Translation elongation factor IF5A C-terminal domain-containing protein (OsJ_12660) in Oryza sativa

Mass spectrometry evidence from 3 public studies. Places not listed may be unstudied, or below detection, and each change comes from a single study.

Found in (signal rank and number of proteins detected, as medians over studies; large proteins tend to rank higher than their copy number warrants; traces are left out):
- cultured cells  no. 59 of 1900 (1 study)
- seed  no. 620 of 6000 (1 study)
- leaf  no. 3400 of 9100 (2 studies, 560 to 6300)